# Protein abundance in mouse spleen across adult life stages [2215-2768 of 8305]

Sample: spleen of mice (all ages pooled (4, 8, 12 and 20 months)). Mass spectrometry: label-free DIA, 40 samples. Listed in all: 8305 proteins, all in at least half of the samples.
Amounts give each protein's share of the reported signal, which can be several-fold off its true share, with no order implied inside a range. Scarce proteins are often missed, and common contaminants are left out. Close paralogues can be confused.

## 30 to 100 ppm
Abcd1, ATP-binding cassette sub-family D member 1
Abi3, ABI gene family member 3
Acap1, Arf-GAP with coiled-coil, ANK repeat and PH domain-containing protein 1
Acap2, Arf-GAP with coiled-coil, ANK repeat and PH domain-containing protein 2
Acot13, Acyl-coenzyme A thioesterase 13
Acsl5, Long-chain-fatty-acid--CoA ligase 5
Adi1, Acireductone dioxygenase
Adrm1, Proteasomal ubiquitin receptor ADRM1
Afg3l2, Mitochondrial inner membrane m-AAA protease component AFG3L2
Aga, N(4)-(beta-N-acetylglucosaminyl)-L-asparaginase
Agfg1, Arf-GAP domain and FG repeat-containing protein 1
Agpat3, 1-acyl-sn-glycerol-3-phosphate acyltransferase gamma
Agps, Alkyldihydroxyacetonephosphate synthase, peroxisomal
Aip, AH receptor-interacting protein
Akap12, A-kinase anchor protein 12
Akr1b7, Aldo-keto reductase family 1 member B7
Akt1, RAC-alpha serine/threonine-protein kinase
Aldh1b1, Aldehyde dehydrogenase X, mitochondrial
Aldh3b1, Aldehyde dehydrogenase family 3 member B1
Aldh7a1, Alpha-aminoadipic semialdehyde dehydrogenase
Ambp, Protein AMBP
Ankrd13a, Ankyrin repeat domain-containing protein 13A
Ankrd44, Serine/threonine-protein phosphatase 6 regulatory ankyrin repeat subunit B
Anpep, Aminopeptidase N
Apobec3, DNA dC->dU-editing enzyme APOBEC-3
Apoo, MICOS complex subunit Mic26
Appl1, DCC-interacting protein 13-alpha
Araf, Serine/threonine-protein kinase A-Raf
Arf1, ADP-ribosylation factor 1
Arfgap3, ADP-ribosylation factor GTPase-activating protein 3
Arglu1, Arginine and glutamate-rich protein 1
Arhgap15, Rho GTPase-activating protein 15
Arhgap30, Rho GTPase-activating protein 30
Arih1, E3 ubiquitin-protein ligase ARIH1
Arl3, ADP-ribosylation factor-like protein 3
Arpp19, cAMP-regulated phosphoprotein 19
Arsa, Arylsulfatase A
Asns, Asparagine synthetase [glutamine-hydrolyzing]
Asph, Aspartyl/asparaginyl beta-hydroxylase
Atad3a, ATPase family AAA domain-containing protein 3A
Atg7, Ubiquitin-like modifier-activating enzyme ATG7
Atp2b1, Plasma membrane calcium-transporting ATPase 1
Atp6v0a1, V-type proton ATPase 116 kDa subunit a 1
Atp6v1f, V-type proton ATPase subunit F
Babam1, BRISC and BRCA1-A complex member 1
Babam2, BRISC and BRCA1-A complex member 2
Bag1, BAG family molecular chaperone regulator 1
Bag6, Large proline-rich protein BAG6
Bcl2l13, Bcl-2-like protein 13
Bdh1, D-beta-hydroxybutyrate dehydrogenase, mitochondrial
Bles03, UPF0696 protein C11orf68 homolog
Bloc1s6, Biogenesis of lysosome-related organelles complex 1 subunit 6
Bphl, Serine hydrolase BPHL
Bst1, ADP-ribosyl cyclase/cyclic ADP-ribose hydrolase 2
Btf3l4, Transcription factor BTF3 homolog 4
Bud23, 18S rRNA (guanine-N(7))-methyltransferase
Bzw2, eIF5-mimic protein 1
Casp8, Caspase-8
Cbl, E3 ubiquitin-protein ligase CBL
Cblb, E3 ubiquitin-protein ligase CBL-B
Ccdc150, Coiled-coil domain-containing protein 150
Ccdc22, Coiled-coil domain-containing protein 22
Ccdc93, Coiled-coil domain-containing protein 93
Cd200, OX-2 membrane glycoprotein
Cd209b, CD209 antigen-like protein B
Cd63, CD63 antigen
Cdc16, Cell division cycle protein 16 homolog
Cdc40, Pre-mRNA-processing factor 17
Cdc42bpb, Serine/threonine-protein kinase MRCK beta
Cdk11b, Cyclin-dependent kinase 11B
Cdk2, Cyclin-dependent kinase 2
Cdk2ap1, Cyclin-dependent kinase 2-associated protein 1
Cdkn1b, Cyclin-dependent kinase inhibitor 1B
Cenpv, Centromere protein V
Cggbp1, CGG triplet repeat-binding protein 1
Chmp1b2, Charged multivesicular body protein 1B2
Chmp3, Charged multivesicular body protein 3
Chmp5, Charged multivesicular body protein 5
Ciao1, Probable cytosolic iron-sulfur protein assembly protein CIAO1
Cirbp, Cold-inducible RNA-binding protein
Cisd3, CDGSH iron-sulfur domain-containing protein 3, mitochondrial
Ckap5, Cytoskeleton-associated protein 5
Ckmt2, Creatine kinase S-type, mitochondrial
Clasp2, CLIP-associating protein 2
Clec1b, C-type lectin domain family 1 member B
Cmtr1, Cap-specific mRNA (nucleoside-2'-O-)-methyltransferase 1
Cnot1, CCR4-NOT transcription complex subunit 1
Col12a1, Collagen alpha-1(XII) chain
Comtd1, Catechol O-methyltransferase domain-containing protein 1
Copg2, Coatomer subunit gamma-2
Cops3, COP9 signalosome complex subunit 3
Cr2, Complement receptor type 2
Crtc3, CREB-regulated transcription coactivator 3
Cryz, Quinone oxidoreductase
Cryzl2, Quinone oxidoreductase-like protein 2
Csf1r, Macrophage colony-stimulating factor 1 receptor
Ctcf, Transcriptional repressor CTCF
Ctla2a, Protein CTLA-2-alpha
Ctnnb1, Catenin beta-1
Ctnnbl1, Beta-catenin-like protein 1
Ctps1, CTP synthase 1
Ctrb1, Chymotrypsinogen B
Cul2, Cullin-2
Cul4b, Cullin-4B
Cutc, Copper homeostasis protein cutC homolog
Cwc15, Spliceosome-associated protein CWC15 homolog
Cyth1, Cytohesin-1
Czib, CXXC motif containing zinc binding protein
Dars2, Aspartate--tRNA ligase, mitochondrial
Dclk1, Serine/threonine-protein kinase DCLK1
Dctn5, Dynactin subunit 5
Dcxr, L-xylulose reductase
Ddah2, Putative hydrolase DDAH2
Ddx18, ATP-dependent RNA helicase DDX18
Ddx42, ATP-dependent RNA helicase DDX42
Ddx47, Probable ATP-dependent RNA helicase DDX47
Dera, Deoxyribose-phosphate aldolase
Dffa, DNA fragmentation factor subunit alpha
Dhdh, Trans-1,2-dihydrobenzene-1,2-diol dehydrogenase
Dhrs4, Dehydrogenase/reductase SDR family member 4
Dhrs7, Dehydrogenase/reductase SDR family member 7
Diablo, Diablo IAP-binding mitochondrial protein
Dmtn, Dematin
Dnaja3, DnaJ homolog subfamily A member 3, mitochondrial
Dnajb1, DnaJ homolog subfamily B member 1
Dnmt1, DNA (cytosine-5)-methyltransferase 1
Dok3, Docking protein 3
Dpf2, Zinc finger protein ubi-d4
Dpp4, Dipeptidyl peptidase 4
Dpp7, Dipeptidyl peptidase 2
Drg1, Developmentally-regulated GTP-binding protein 1
Dtd1, D-aminoacyl-tRNA deacylase 1
Dync1li2, Cytoplasmic dynein 1 light intermediate chain 2
Ech1, Delta(3,5)-Delta(2,4)-dienoyl-CoA isomerase, mitochondrial
Ecpas, Proteasome adapter and scaffold protein ECM29
Eea1, Early endosome antigen 1
Eef1e1, Eukaryotic translation elongation factor 1 epsilon-1
Eif2b4, Translation initiation factor eIF2B subunit delta
Emc8, ER membrane protein complex subunit 8
Emilin1, EMILIN-1
Engase, Cytosolic endo-beta-N-acetylglucosaminidase
Entpd1, Ectonucleoside triphosphate diphosphohydrolase 1
Epb41l3, Band 4.1-like protein 3
Eps15l1, Epidermal growth factor receptor substrate 15-like 1
Ermp1, Endoplasmic reticulum metallopeptidase 1
Ero1a, ERO1-like protein alpha
Esyt2, Extended synaptotagmin-2
Exosc3, Exosome complex component RRP40
Exosc7, Exosome complex exonuclease RRP42
FAM120A, Constitutive coactivator of PPAR-gamma-like protein 1
Fam151a, Protein FAM151A
Fam162a, Protein FAM162A
Fam50a, Protein FAM50A
Fcer1g, High affinity immunoglobulin epsilon receptor subunit gamma
Fcgrt, IgG receptor FcRn large subunit p51
Fcrla, Fc receptor-like A
Fem1al/Fem1aa, Protein fem-1 homolog A-like
Fgd2, FYVE, RhoGEF and PH domain-containing protein 2
Fgfr1op2, FGFR1 oncogene partner 2 homolog
Fhl3, Four and a half LIM domains protein 3
Fkbp8, Peptidyl-prolyl cis-trans isomerase FKBP8
Fmo5, Flavin-containing monooxygenase 5
Fxr2, RNA-binding protein FXR2
G3bp2, Ras GTPase-activating protein-binding protein 2
G6pc3, Glucose-6-phosphatase 3
Gabpa, GA-binding protein alpha chain
Galns, N-acetylgalactosamine-6-sulfatase
Gatd1, Glutamine amidotransferase-like class 1 domain-containing protein 1
Get4, Golgi to ER traffic protein 4 homolog
Gfpt1, Glutamine--fructose-6-phosphate aminotransferase [isomerizing] 1
Ggct, Gamma-glutamylcyclotransferase
Gimap9, GTPase IMAP family member 9
Gm49416, Predicted gene, 49416
Gna11, Guanine nucleotide-binding protein subunit alpha-11
Gnpda2, Glucosamine-6-phosphate deaminase 2
Golt1b, Vesicle transport protein GOT1B
Grap2, GRB2-related adaptor protein 2
Grk6, G protein-coupled receptor kinase 6
Gsk3b, Glycogen synthase kinase-3 beta
Gtf2a1, Transcription initiation factor IIA subunit 1
Gtpbp4, GTP-binding protein 4
Gvin1, Interferon-induced very large GTPase 1
Hacd3, Very-long-chain (3R)-3-hydroxyacyl-CoA dehydratase 3
Hbq1b, Globin d1
Hdac2, Histone deacetylase 2
Hectd3, E3 ubiquitin-protein ligase HECTD3
Helz2, 3'-5' exoribonuclease HELZ2
Hibch, 3-hydroxyisobutyryl-CoA hydrolase, mitochondrial
Hip1, Huntingtin-interacting protein 1
Hmgn5, High mobility group nucleosome-binding domain-containing protein 5
Hnrnpll, Heterogeneous nuclear ribonucleoprotein L-like
Hpgds, Hematopoietic prostaglandin D synthase
Hrg, Histidine-rich glycoprotein
Hsbp1, Heat shock factor-binding protein 1
Hsd17b8, (3R)-3-hydroxyacyl-CoA dehydrogenase
Hsdl2, Hydroxysteroid dehydrogenase-like protein 2
Hspa2, Heat shock-related 70 kDa protein 2
Ifitm2, Interferon-induced transmembrane protein 2
Igbp1, Immunoglobulin-binding protein 1
Igfbp7, Insulin-like growth factor-binding protein 7
Ighv1-26, Immunoglobulin heavy variable 1-26
Ighv1-76, Immunoglobulin heavy variable 1-76
Ighv1-81, Immunoglobulin heavy variable 1-81
Ighv6-3, Immunoglobulin heavy variable 6-3
Igkv1-135, Immunoglobulin kappa variable 1-135
Igkv12-89, Immunoglobulin kappa chain variable 12-89
Igkv3-4, Immunoglobulin kappa variable 3-4
Igkv4-91, Immunoglobulin kappa chain variable 4-91
Igkv5-48, Immunoglobulin kappa variable 5-48
Igkv6-13, Immunoglobulin kappa variable 6-13
Igkv9-124, Immunoglobulin kappa chain variable 9-124
Iigp1, Interferon-inducible GTPase 1
Ik, Protein Red
Ikbkb, Inhibitor of nuclear factor kappa-B kinase subunit beta
Ilkap, Integrin-linked kinase-associated serine/threonine phosphatase 2C
Ilvbl, 2-hydroxyacyl-CoA lyase 2
Inpp5f, Phosphatidylinositide phosphatase SAC2
Irf3, Interferon regulatory factor 3
Itgax, Integrin alpha-X
Itpr1, Inositol 1,4,5-trisphosphate-gated calcium channel ITPR1
Itpr3, Inositol 1,4,5-trisphosphate-gated calcium channel ITPR3
Jpt1, Jupiter microtubule associated homolog 1
Kank2, KN motif and ankyrin repeat domain-containing protein 2
Kdm1a, Lysine-specific histone demethylase 1A
Kdsr, 3-ketodihydrosphingosine reductase
Kif2a, Kinesin-like protein KIF2A
Kpna2, Importin subunit alpha-1
Kyat3, Kynurenine--oxoglutarate transaminase 3
Lactb, Serine beta-lactamase-like protein LACTB, mitochondrial
Lactb2, Endoribonuclease LACTB2
Lamtor1, Ragulator complex protein LAMTOR1
Lamtor4, Ragulator complex protein LAMTOR4
Lancl1, Glutathione S-transferase LANCL1
Lancl2, LanC-like protein 2
Lbh, Protein LBH
Lck, Proto-oncogene tyrosine-protein kinase LCK
Ldah, Lipid droplet-associated hydrolase
Ldhb, L-lactate dehydrogenase B chain
Llph, Protein LLP homolog
Lmcd1, LIM and cysteine-rich domains protein 1
Lmf2, Lipase maturation factor 2
Lpcat2, Lysophosphatidylcholine acyltransferase 2
Lpcat3, Lysophospholipid acyltransferase 5
Lrch1, Leucine-rich repeat and calponin homology domain-containing protein 1
Lrch4, Leucine-rich repeat and calponin homology domain-containing protein 4
Lrp1, Prolow-density lipoprotein receptor-related protein 1
Lrrc57, Leucine-rich repeat-containing protein 57
Lrrfip1, Leucine-rich repeat flightless-interacting protein 1
Lxn, Latexin
Mad2l1, Mitotic spindle assembly checkpoint protein MAD2A
Man1a1, Mannosyl-oligosaccharide 1,2-alpha-mannosidase IA
Man2b2, Epididymis-specific alpha-mannosidase
Manba, Beta-mannosidase
Maoa, Amine oxidase [flavin-containing] A
Map2k4, Dual specificity mitogen-activated protein kinase kinase 4
Map7d1, MAP7 domain-containing protein 1
Mapkapk2, MAP kinase-activated protein kinase 2
Marco, Macrophage receptor MARCO
Max, Protein max
Mb, Myoglobin
Mbd2, Methyl-CpG-binding domain protein 2
Mboat7, Membrane-bound acylglycerophosphatidylinositol O-acyltransferase MBOAT7
Mccc1, Methylcrotonoyl-CoA carboxylase subunit alpha, mitochondrial
Memo1, Protein MEMO1
Mfsd10, Major facilitator superfamily domain-containing protein 10
Mgst3, Glutathione S-transferase 3, mitochondrial
Mki67, Proliferation marker protein Ki-67
Mob2, MOB kinase activator 2
Mpc1, Mitochondrial pyruvate carrier 1
Mpdu1, Mannose-P-dolichol utilization defect 1 protein
Mpig6b, Megakaryocyte and platelet inhibitory receptor G6b
Mpst, 3-mercaptopyruvate sulfurtransferase
Mrpl19, Large ribosomal subunit protein bL19m
Mrps22, Small ribosomal subunit protein mS22
Msh2, DNA mismatch repair protein Msh2
Msh6, DNA mismatch repair protein Msh6
Mta1, Metastasis-associated protein MTA1
Mta3, Metastasis-associated protein MTA3
Mtnd4, NADH-ubiquinone oxidoreductase chain 4
Mtnd5, NADH-ubiquinone oxidoreductase chain 5
Mycbp, c-Myc-binding protein
Mydgf, Myeloid-derived growth factor
Myh10, Myosin-10
Myo18a, Unconventional myosin-XVIIIa
Myo5a, Unconventional myosin-Va
Naa10, N-alpha-acetyltransferase 10
Naa15, N-alpha-acetyltransferase 15, NatA auxiliary subunit
Napg, Gamma-soluble NSF attachment protein
Naxd, ATP-dependent (S)-NAD(P)H-hydrate dehydratase
Ncapd2, Condensin complex subunit 1
Ncbp1, Nuclear cap-binding protein subunit 1
Ncf4, Neutrophil cytosol factor 4
Ncoa5, Nuclear receptor coactivator 5
Ncstn, Nicastrin
Ndufa11, NADH dehydrogenase [ubiquinone] 1 alpha subcomplex subunit 11
Ndufa2, NADH dehydrogenase [ubiquinone] 1 alpha subcomplex subunit 2
Ndufa3, NADH dehydrogenase [ubiquinone] 1 alpha subcomplex subunit 3
Ndufa6, NADH dehydrogenase [ubiquinone] 1 alpha subcomplex subunit 6
Ndufb7, NADH dehydrogenase [ubiquinone] 1 beta subcomplex subunit 7
Ndufs4, NADH dehydrogenase [ubiquinone] iron-sulfur protein 4, mitochondrial
Nedd1, Protein NEDD1
Nek7, Serine/threonine-protein kinase Nek7
Nelfb, Negative elongation factor B
Nfkb2, Nuclear factor NF-kappa-B p100 subunit
Nfyc, Nuclear transcription factor Y subunit gamma
Nhlrc2, NHL repeat-containing protein 2
Nipsnap1, Protein NipSnap homolog 1
Nisch, Nischarin
Nln, Neurolysin, mitochondrial
Nme3, Nucleoside diphosphate kinase 3
Nnt, NAD(P) transhydrogenase, mitochondrial
Nomo1, BOS complex subunit NOMO1
Nploc4, Nuclear protein localization protein 4 homolog
Nrf1, Nuclear respiratory factor 1
Nrm, Nurim
Nt5c2, Cytosolic purine 5'-nucleotidase
Nt5e, 5'-nucleotidase
Nub1, NEDD8 ultimate buster 1
Nucb2, Nucleobindin-2
Nudcd2, NudC domain-containing protein 2
Nudt16, U8 snoRNA-decapping enzyme
Nudt16l1, Tudor-interacting repair regulator protein
Nudt3, Diphosphoinositol polyphosphate phosphohydrolase 1
Nup153, Nuclear pore complex protein Nup153
Nup155, Nuclear pore complex protein Nup155
Nup205, Nucleoporin 205
Nup35, Nucleoporin NUP35
Nxf1, Nuclear RNA export factor 1
Opa1, Dynamin-like GTPase OPA1, mitochondrial
Osgep, tRNA N6-adenosine threonylcarbamoyltransferase
Otulin, Ubiquitin thioesterase otulin
Otulinl, Inactive ubiquitin thioesterase OTULINL
Pacs1, Phosphofurin acidic cluster sorting protein 1
Pag1, Phosphoprotein associated with glycosphingolipid-enriched microdomains 1
Paip1, Polyadenylate-binding protein-interacting protein 1
Pak3, Serine/threonine-protein kinase PAK 3
Pakap, PALM2-AKAP2 fusion protein
Parn, Poly(A)-specific ribonuclease PARN
Parvg, Gamma-parvin
Pax5, Paired box protein Pax-5
Pcbp3, Poly(rC)-binding protein 3
Pcnp, PEST proteolytic signal-containing nuclear protein
Pdcl3, Phosducin-like protein 3
Pde12, 2',5'-phosphodiesterase 12
Pde5a, cGMP-specific 3',5'-cyclic phosphodiesterase
Pde6d, Retinal rod rhodopsin-sensitive cGMP 3',5'-cyclic phosphodiesterase subunit delta
Pdia2, Protein disulfide-isomerase A2
Pdia5, Protein disulfide-isomerase A5
Pdlim4, PDZ and LIM domain protein 4
Pecr, Peroxisomal trans-2-enoyl-CoA reductase
Pef1, Peflin
Pfn2, Profilin-2
Pgm3, Phosphoacetylglucosamine mutase
Pigs, GPI-anchor transamidase component PIGS
Pigx, GPI alpha-1,4-mannosyltransferase I, stabilizing subunit
Pik3ap1, Phosphoinositide 3-kinase adapter protein 1
Pik3r1, Phosphatidylinositol 3-kinase regulatory subunit alpha
Pin1, Peptidyl-prolyl cis-trans isomerase NIMA-interacting 1
Pip4k2b, Phosphatidylinositol 5-phosphate 4-kinase type-2 beta
Pitrm1, Presequence protease, mitochondrial
Pkn1, Serine/threonine-protein kinase N1
Pla2g4a, Cytosolic phospholipase A2
Plekhf2, Pleckstrin homology domain-containing family F member 2
Plgrkt, Plasminogen receptor (KT)
Plpp1, Phospholipid phosphatase 1
Plpp3, Phospholipid phosphatase 3
Pmpcb, Mitochondrial-processing peptidase subunit beta
Pnlip, Pancreatic triacylglycerol lipase
Polr2a, DNA-directed RNA polymerase II subunit RPB1
Polr2d, DNA-directed RNA polymerase II subunit RPB4
Polr2e, DNA-directed RNA polymerases I, II, and III subunit RPABC1
Polr2h, DNA-directed RNA polymerases I, II, and III subunit RPABC3
Ppa2, Inorganic pyrophosphatase 2, mitochondrial
Ppat, Amidophosphoribosyltransferase
Ppox, Protoporphyrinogen oxidase
Ppp1cc, Serine/threonine-protein phosphatase PP1-gamma catalytic subunit
Ppp1r11, E3 ubiquitin-protein ligase PPP1R11
Ppp1r12c, Protein phosphatase 1 regulatory subunit 12C
Ppp2r5a, Serine/threonine-protein phosphatase 2A 56 kDa regulatory subunit alpha isoform
Ppp2r5c, Serine/threonine-protein phosphatase 2A 56 kDa regulatory subunit gamma isoform
Ppp2r5d, Serine/threonine-protein phosphatase 2A 56 kDa regulatory subunit
Ppp3cb, Serine/threonine-protein phosphatase 2B catalytic subunit beta isoform
Ppp3r1, Calcineurin subunit B type 1
Ppp4r3a, Serine/threonine-protein phosphatase 4 regulatory subunit 3A
Prkaca, cAMP-dependent protein kinase catalytic subunit alpha
Prkar2b, cAMP-dependent protein kinase type II-beta regulatory subunit
Prkd2, Serine/threonine-protein kinase D2
Procr, Endothelial protein C receptor
Prorsd1, Prolyl-tRNA synthetase associated domain-containing protein 1
Prpf3, U4/U6 small nuclear ribonucleoprotein Prp3
Prpf38b, Pre-mRNA-splicing factor 38B
Prpf4, U4/U6 small nuclear ribonucleoprotein Prp4
Prrc2c, Protein PRRC2C
Psmb5, Proteasome subunit beta type-5
Psmg1, Proteasome assembly chaperone 1
Psph, Phosphoserine phosphatase
Ptbp2, Polypyrimidine tract-binding protein 2
Ptk7, Inactive tyrosine-protein kinase 7
Ptp4a2, Protein tyrosine phosphatase type IVA 2
Ptpn18, Tyrosine-protein phosphatase non-receptor type 18
Ptprj, Receptor-type tyrosine-protein phosphatase eta
Pxk, PX domain-containing protein kinase-like protein
Pxn, Paxillin
Q8C3W1, Uncharacterized protein C1orf198 homolog
Rab27a, Ras-related protein Rab-27A
Rae1, mRNA export factor
Rala, Ras-related protein Ral-A
Ranbp3, Ran-binding protein 3
Rap1gap2, Rap1 GTPase-activating protein 2
Rasgrp2, RAS guanyl-releasing protein 2
Rbm17, Splicing factor 45
Rbm22, Pre-mRNA-splicing factor RBM22
Rdh14, Retinol dehydrogenase 14
Rfc2, Replication factor C subunit 2
Rfc4, Replication factor C subunit 4
Rftn1, Raftlin
Rhag, Ammonium transporter Rh type A
Rheb, GTP-binding protein Rheb
Rhoc, Rho-related GTP-binding protein RhoC
Ripk3, Receptor-interacting serine/threonine-protein kinase 3
Rnaset2a/Rnaset2b, Ribonuclease T2-A
Rnf213, E3 ubiquitin-protein ligase RNF213
Rock2, Rho-associated protein kinase 2
Romo1, Reactive oxygen species modulator 1
Rpe, Ribulose-phosphate 3-epimerase
Rpl22l1, Ribosomal protein eL22-like 1
Rraga, Ras-related GTP-binding protein A
Rsl1d1, Ribosomal L1 domain-containing protein 1
Rtf1, RNA polymerase-associated protein RTF1 homolog
Sart1, U4/U6.U5 tri-snRNP-associated protein 1
Scamp2, Secretory carrier-associated membrane protein 2
Sec24b, Sec24-related gene family, member B (S. cerevisiae)
Seh1l, Nucleoporin SEH1
Septin4, Septin-4
Serf2, Small EDRK-rich factor 2
Serping1, Plasma protease C1 inhibitor
Sgsh, Heparan N-sulfatase
Sh2d1a, SH2 domain-containing protein 1A
Sh3bgrl2, SH3 domain-binding glutamic acid-rich-like protein 2
Sin3a, Paired amphipathic helix protein Sin3a
Sirt2, NAD-dependent protein deacetylase sirtuin-2
Slc15a4, Solute carrier family 15 member 4
Slc1a5, Neutral amino acid transporter B(0)
Slc23a1, Solute carrier family 23 member 1
Slc29a1, Equilibrative nucleoside transporter 1
Slc66a3, Solute carrier family 66 member 3
Slc7a5, Large neutral amino acids transporter small subunit 1
Slmap, Sarcolemmal membrane-associated protein
Smpdl3a, Cyclic GMP-AMP phosphodiesterase SMPDL3A
Sntb2, Beta-2-syntrophin
Sorbs1, Sorbin and SH3 domain-containing protein 1
Sorbs3, Vinexin
Spen, Msx2-interacting protein
Spg21, Maspardin
Srp19, Signal recognition particle 19 kDa protein
Srpra, Signal recognition particle receptor subunit alpha
Ssu72, RNA polymerase II subunit A C-terminal domain phosphatase SSU72
Stab2, Stabilin-2
Stag2, Cohesin subunit SA-2
Stard10, START domain-containing protein 10
Stard5, StAR-related lipid transfer protein 5
Stat2, Signal transducer and activator of transcription 2
Stk17b, Serine/threonine-protein kinase 17B
Stxbp3, Syntaxin-binding protein 3
Sympk, Symplekin
Syne2, Nesprin-2
Tbc1d9b, TBC1 domain family member 9B
Tbl1xr1, F-box-like/WD repeat-containing protein TBL1XR1
Tbxas1, Thromboxane-A synthase
Tes, Testin
Tgtp2/Tgtp1, T-cell-specific guanine nucleotide triphosphate-binding protein 2
Thoc3, THO complex subunit 3
Thop1, Thimet oligopeptidase
Timm44, Mitochondrial import inner membrane translocase subunit TIM44
Timm50, Mitochondrial import inner membrane translocase subunit TIM50
Tiprl, TIP41-like protein
Tm9sf4, Transmembrane 9 superfamily member 4
Tmco1, Calcium load-activated calcium channel
Tmem167a, Protein kish-A
Tmem205, Transmembrane protein 205
Tmem214, Transmembrane protein 214
Tmem33, Transmembrane protein 33
Tmem35a, Novel acetylcholine receptor chaperone
Tmx4, Thioredoxin-related transmembrane protein 4
Tnfaip8, Tumor necrosis factor alpha-induced protein 8
Tnpo3, Transportin-3
Tns2, Tensin-2
Tom1, Target of Myb1 membrane trafficking protein
Top2a, DNA topoisomerase 2-alpha
Tor1aip2, Torsin-1A-interacting protein 2
Tradd, Tumor necrosis factor receptor type 1-associated DEATH domain protein
Trappc2, Trafficking protein particle complex subunit 2
Trappc4, Trafficking protein particle complex subunit 4
Trex1, Three-prime repair exonuclease 1
Trip12, E3 ubiquitin-protein ligase TRIP12
Trmt2a, tRNA (uracil-5-)-methyltransferase homolog A
Trpv2, Transient receptor potential cation channel subfamily V member 2
Tsg101, Tumor susceptibility gene 101 protein
Tsnax, Translin-associated protein X
Ttc3, E3 ubiquitin-protein ligase TTC3
Tubg1, Tubulin gamma-1 chain
Txn2, Thioredoxin, mitochondrial
Uba3, NEDD8-activating enzyme E1 catalytic subunit
Ube2h, Ubiquitin-conjugating enzyme E2 H
Ube2o, (E3-independent) E2 ubiquitin-conjugating enzyme UBE2O
Ube2v1, Ubiquitin-conjugating enzyme E2 variant 1
Ube2z, Ubiquitin-conjugating enzyme E2 Z
Ube3a, Ubiquitin-protein ligase E3A
Ubfd1, Ubiquitin domain-containing protein UBFD1
Ubl4a, Ubiquitin-like protein 4A
Ubqln4, Ubiquilin-4
Ufl1, E3 UFM1-protein ligase 1
Uhrf1, E3 ubiquitin-protein ligase UHRF1
Umps, Uridine 5'-monophosphate synthase
Usp15, Ubiquitin carboxyl-terminal hydrolase 15
Usp4, Ubiquitin carboxyl-terminal hydrolase 4
Utp18, U3 small nucleolar RNA-associated protein 18 homolog
Vac14, Protein VAC14 homolog
Vcpip1, Deubiquitinating protein VCPIP1
Vps16, Vacuolar protein sorting-associated protein 16 homolog
Vps26b, Vacuolar protein sorting-associated protein 26B
Vps36, Vacuolar protein-sorting-associated protein 36
Vps4a, Vacuolar protein sorting-associated protein 4A
Vsir, V-type immunoglobulin domain-containing suppressor of T-cell activation
Wbp11, WW domain-binding protein 11
Wdr77, Methylosome protein WDR77
Wrnip1, ATPase WRNIP1
Xpo5, Exportin-5
Xpo7, Exportin-7
Xrcc5, X-ray repair cross-complementing protein 5
Ybx3, Y-box-binding protein 3
Yy1, Transcriptional repressor protein YY1
Zbp1, Z-DNA-binding protein 1
Zcchc8, Zinc finger CCHC domain-containing protein 8

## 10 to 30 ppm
Cars1, Cysteine--tRNA ligase, cytoplasmic
Cops6, COP9 signalosome complex subunit 6
Dhcr7, 7-dehydrocholesterol reductase
Dnajc11, DnaJ homolog subfamily C member 11
Ergic1, Endoplasmic reticulum-Golgi intermediate compartment protein 1
F9, Coagulation factor IX
Ghitm, Growth hormone-inducible transmembrane protein
Glmp, Glycosylated lysosomal membrane protein
Gtf2i, General transcription factor II-I
Hdgfl2, Hepatoma-derived growth factor-related protein 2
Myof, Myoferlin
Nae1, NEDD8-activating enzyme E1 regulatory subunit
Pfdn4, Prefoldin subunit 4
Ptgr1, Prostaglandin reductase 1
Rbm12, RNA-binding protein 12
Rfc5, Replication factor C subunit 5
Septin5, Septin-5
Trappc11, Trafficking protein particle complex subunit 11
Tsr2, Pre-rRNA-processing protein TSR2 homolog
Vps39, Vam6/Vps39-like protein